Human A549 lung epithelial cells: high-dose wild-type IFN-β versus mock at 24 h

A549 lung epithelial reporter cells were treated for 24 h with a tenfold higher dose of HEK293T-produced, tagged wild-type human IFN-β and compared with cells given control supernatant. IFN-β acts through IFNAR1/IFNAR2 and the ISGF3 complex (STAT1, STAT2, IRF9) to drive antiviral gene expression.

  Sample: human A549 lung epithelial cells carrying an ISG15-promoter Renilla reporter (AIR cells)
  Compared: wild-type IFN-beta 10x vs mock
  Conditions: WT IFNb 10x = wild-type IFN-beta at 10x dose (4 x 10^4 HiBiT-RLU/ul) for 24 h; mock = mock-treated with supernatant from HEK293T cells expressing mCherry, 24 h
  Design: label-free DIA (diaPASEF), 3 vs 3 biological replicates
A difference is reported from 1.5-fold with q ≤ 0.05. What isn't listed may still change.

Of 7957 proteins compared, 112 were higher and 4 lower in “WT IFNb 10x” than in “mock”.

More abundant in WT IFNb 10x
  IFIT1, Antiviral innate immune response effector IFIT1 [P09914] [120x, 3/3 agree]
  IFIT3, Interferon-induced protein with tetratricopeptide repeats 3 [O14879] [58x, 3/3 agree]
  RIGI, Antiviral innate immune response receptor RIG-I [O95786] [22x, 3/3 agree]
  HERC6, Probable E3 ubiquitin-protein ligase HERC6 [Q8IVU3] [21x, 3/3 agree]
  SAMD9, Sterile alpha motif domain-containing protein 9 [Q5K651] [19x, 3/3 agree]
  UBE2L6, Ubiquitin/ISG15-conjugating enzyme E2 L6 [O14933] [14x, 3/3 agree]
  HELZ2, 3'-5' exoribonuclease HELZ2 [Q9BYK8] [12x, 3/3 agree]
  IFITM1, Interferon-induced transmembrane protein 1 [P13164] [12x, 3/3 agree]
  DDX60, Probable ATP-dependent RNA helicase DDX60 [Q8IY21] [12x, 3/3 agree]
  SP110, Sp110 nuclear body protein [Q9HB58] [11x, 3/3 agree]
  OAS1, 2'-5'-oligoadenylate synthase 1 [P00973] [11x, 3/3 agree]
  HERC5, E3 ISG15--protein ligase HERC5 [Q9UII4] [9.8x, 3/3 agree]
  TRANK1, TPR and ankyrin repeat-containing protein 1 [O15050] [9.8x, 3/3 agree]
  ISG20, Interferon-stimulated gene 20 kDa protein [Q96AZ6] [9.1x, 3/3 agree]
  PARP9, Protein mono-ADP-ribosyltransferase PARP9 [Q8IXQ6] [9x, 3/3 agree]
  DTX3L, E3 ubiquitin-protein ligase DTX3L [Q8TDB6] [8.5x, 3/3 agree]
  IRF9, Interferon regulatory factor 9 [Q00978] [7.8x, 3/3 agree]
  TRIM14, Tripartite motif-containing protein 14 [Q14142] [6.9x, 3/3 agree]
  DDX60L, Probable ATP-dependent RNA helicase DDX60-like [Q5H9U9] [6.9x, 3/3 agree]
  OAS3, 2'-5'-oligoadenylate synthase 3 [Q9Y6K5] [6.2x, 3/3 agree]
  SHFL, Shiftless antiviral inhibitor of ribosomal frameshifting protein [Q9NUL5] [5.9x, 3/3 agree]
  PARP14, Protein mono-ADP-ribosyltransferase PARP14 [Q460N5] [5.4x, 3/3 agree]
  TRIM21, E3 ubiquitin-protein ligase TRIM21 [P19474] [5.2x, 3/3 agree]
  PSMB9, Proteasome subunit beta type-9 [P28065] [5.1x, 3/3 agree]
  SAMHD1, Deoxynucleoside triphosphate triphosphohydrolase SAMHD1 [Q9Y3Z3] [5.1x, 3/3 agree]
  STAT2, Signal transducer and activator of transcription 2 [P52630] [5x, 3/3 agree]
  HLA-C, HLA class I histocompatibility antigen, C alpha chain [P10321] [4.8x, 3/3 agree]
  PARP12, Protein mono-ADP-ribosyltransferase PARP12 [Q9H0J9] [4.8x, 3/3 agree]
  C1R, Complement C1r subcomponent [P00736] [4.8x, 3/3 agree]
  STAT1, Signal transducer and activator of transcription 1-alpha/beta [P42224] [4.7x, 3/3 agree]
  PML, Protein PML [P29590] [4.7x, 3/3 agree]
  HLA-E, HLA class I histocompatibility antigen, alpha chain E [P13747] [4.4x, 3/3 agree]
  TYMP, Thymidine phosphorylase [P19971] [4.4x, 3/3 agree]
  PSMB8, Proteasome subunit beta type-8 [P28062] [4.4x, 3/3 agree]
  APOL2, Apolipoprotein L2 [Q9BQE5] [4.1x, 3/3 agree]
  TAP2, Antigen peptide transporter 2 [Q03519] [4.1x, 3/3 agree]
  PSMB10, Proteasome subunit beta type-10 [P40306] [4.1x, 3/3 agree]
  TAP1, Antigen peptide transporter 1 [Q03518] [4x, 3/3 agree]
  TAPBP, Tapasin [O15533] [4x, 3/3 agree]
  PLSCR1, Phospholipid scramblase 1 [O15162] [3.8x, 3/3 agree]
  TAPBPL, Tapasin-related protein [Q9BX59] [3.8x, 3/3 agree]
  IFIT5, Interferon-induced protein with tetratricopeptide repeats 5 [Q13325] [3.7x, 3/3 agree]
  SP100, Nuclear autoantigen Sp-100 [P23497] [3.7x, 3/3 agree]
  NT5C3A, Cytosolic 5'-nucleotidase 3A [Q9H0P0] [3.6x, 3/3 agree]
  LAP3, Cytosol aminopeptidase [P28838] [3.6x, 3/3 agree]
  IFI35, Interferon-induced 35 kDa protein [P80217] [3.3x, 3/3 agree]
  LGALS3BP, Galectin-3-binding protein [Q08380] [3.1x, 3/3 agree]
  HLA-B, HLA class I histocompatibility antigen, B alpha chain [P01889] [3x, 3/3 agree]
  NMI, N-myc-interactor [Q13287] [3x, 3/3 agree]
  TDRD7, Tudor domain-containing protein 7 [Q8NHU6] [2.9x, 3/3 agree]
  RNF213, E3 ubiquitin-protein ligase RNF213 [Q63HN8] [2.9x, 3/3 agree]
  PNPT1, Polyribonucleotide nucleotidyltransferase 1, mitochondrial [Q8TCS8] [2.7x, 3/3 agree]
  TGM2, Protein-glutamine gamma-glutamyltransferase 2 [P21980] [2.6x, 3/3 agree]
  CTSS, Cathepsin S [P25774] [2.5x, 3/3 agree]
  ACY3, N-acyl-aromatic-L-amino acid amidohydrolase (carboxylate-forming) [Q96HD9] [2.5x, 3/3 agree]
  EIF2AK2, Interferon-induced, double-stranded RNA-activated protein kinase [P19525] [2.5x, 3/3 agree]
  BTN3A3, Butyrophilin subfamily 3 member A3 [O00478] [2.4x, 3/3 agree]
  CDK18, Cyclin-dependent kinase 18 [Q07002] [2.3x, 3/3 agree]
  PRKD2, Serine/threonine-protein kinase D2 [Q9BZL6] [2.3x, 3/3 agree]
  APOBEC3F, DNA dC->dU-editing enzyme APOBEC-3F [Q8IUX4] [2.1x, 3/3 agree]
  OGFR, Opioid growth factor receptor [Q9NZT2] [2.1x, 3/3 agree]
  TRIM25, E3 ubiquitin/ISG15 ligase TRIM25 [Q14258] [2.1x, 3/3 agree]
  CASP7, Caspase-7 [P55210] [2x, 3/3 agree]
  CMTR1, Cap-specific mRNA (nucleoside-2'-O-)-methyltransferase 1 [Q8N1G2] [1.9x, 3/3 agree]
  COL5A2, Collagen alpha-2(V) chain [P05997] [1.9x, 3/3 agree]
  ZNFX1, NFX1-type zinc finger-containing protein 1 [Q9P2E3] [1.8x, 3/3 agree]
  RBCK1, RanBP-type and C3HC4-type zinc finger-containing protein 1 [Q9BYM8] [1.8x, 3/3 agree]
  PSME1, Proteasome activator complex subunit 1 [Q06323] [1.8x, 3/3 agree]
  CD38, ADP-ribosyl cyclase/cyclic ADP-ribose hydrolase 1 [P28907] [1.8x, 3/3 agree]
  PSME2, Proteasome activator complex subunit 2 [Q9UL46] [1.7x, 3/3 agree]
  ADAR, Double-stranded RNA-specific adenosine deaminase [P55265] [1.7x, 3/3 agree]
  TMEM132A, Transmembrane protein 132A [Q24JP5] [1.7x, 3/3 agree]
  ERAP1, Endoplasmic reticulum aminopeptidase 1 [Q9NZ08] [1.7x, 3/3 agree]
  CFH, Complement factor H [P08603] [1.6x, 3/3 agree]
  RNF31, E3 ubiquitin-protein ligase RNF31 [Q96EP0] [1.6x, 3/3 agree]
  CNP, 2',3'-cyclic-nucleotide 3'-phosphodiesterase [P09543] [1.6x, 3/3 agree]
  MYD88, Myeloid differentiation primary response protein MyD88 [Q99836] [1.6x, 3/3 agree]
  PI4K2B, Phosphatidylinositol 4-kinase type 2-beta [Q8TCG2] [1.6x, 3/3 agree]
  NAPA, Alpha-soluble NSF attachment protein [P54920] [1.6x, 3/3 agree]
  CSF1, Macrophage colony-stimulating factor 1 [P09603] [1.5x, 3/3 agree]
  GSDMD, Gasdermin-D [P57764] [1.5x, 3/3 agree]
  CTSL, Procathepsin L [P07711] [1.5x, 3/3 agree]

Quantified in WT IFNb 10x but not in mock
  MX1, Interferon-induced GTP-binding protein Mx1 [P20591] [3/3 replicates]
  BST2, Bone marrow stromal antigen 2 [Q10589] [3/3 replicates]
  OAS2, 2'-5'-oligoadenylate synthase 2 [P29728] [3/3 replicates]
  CMPK2, UMP-CMP kinase 2, mitochondrial [Q5EBM0] [3/3 replicates]
  OASL, 2'-5'-oligoadenylate synthase-like protein [Q15646] [3/3 replicates]
  UBA7, Ubiquitin-like modifier-activating enzyme 7 [P41226] [3/3 replicates]
  TRIM22, E3 ubiquitin-protein ligase TRIM22 [Q8IYM9] [3/3 replicates]
  HLA-F, HLA class I histocompatibility antigen, alpha chain F [P30511] [3/3 replicates]
  IFI44, Interferon-induced protein 44 [Q8TCB0] [3/3 replicates]
  IRF7, Interferon regulatory factor 7 [Q92985] [3/3 replicates]
  THEMIS2, Protein THEMIS2 [Q5TEJ8] [3/3 replicates]
  XAF1, XIAP-associated factor 1 [Q6GPH4] [3/3 replicates]
  IFI16, Gamma-interferon-inducible protein 16 [Q16666] [3/3 replicates]
  LAMP3, Lysosome-associated membrane glycoprotein 3 [Q9UQV4] [3/3 replicates]
  GBP1, Guanylate-binding protein 1 [P32455] [3/3 replicates]
  CASP1, Caspase-1 [P29466] [3/3 replicates]
  SAMD9L, Sterile alpha motif domain-containing protein 9-like [Q8IVG5] [3/3 replicates]
  EPSTI1, Epithelial-stromal interaction protein 1 [Q96J88] [3/3 replicates]
  PLEKHA4, Pleckstrin homology domain-containing family A member 4 [Q9H4M7] [3/3 replicates]
  APOL1, Apolipoprotein L1 [O14791] [3/3 replicates]
  SLC15A3, Solute carrier family 15 member 3 [Q8IY34] [3/3 replicates]
  DHX58, ATP-dependent RNA helicase DHX58 [Q96C10] [3/3 replicates]
  GBP7, Guanylate-binding protein 7 [Q8N8V2] [3/3 replicates]
  RTP4, Receptor-transporting protein 4 [Q96DX8] [3/3 replicates]
  MX2, Interferon-induced GTP-binding protein Mx2 [P20592] [3/3 replicates]
  PARP3, Protein mono-ADP-ribosyltransferase PARP3 [Q9Y6F1] [3/3 replicates]
  SP140L, Nuclear body protein SP140-like protein [Q9H930] [3/3 replicates]
  RILP, Rab-interacting lysosomal protein [Q96NA2] [3/3 replicates]
  NLRC5, Protein NLRC5 [Q86WI3] [3/3 replicates]
  CFB, Complement factor B [P00751] [3/3 replicates]

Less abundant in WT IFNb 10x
  RFLNB, Refilin-B [Q8N5W9] [1.8x, 3/3 agree]
  SORL1, Sortilin-related receptor [Q92673] [1.7x, 3/3 agree]
  GPATCH11, G patch domain-containing protein 11 [Q8N954] [1.5x, 3/3 agree]
  OIP5, Protein Mis18-beta [O43482] [1.5x, 3/3 agree]

Induced proteins are dominated by antiviral effectors and ISG15 pathway components. Several, including MX1, OAS2, IRF7, BST2, IFI44 and XAF1, were not detected in mock cells but were measured after treatment. Complement C1r and factor H also rise, consistent with interferon-responsive complement expression in epithelial cells.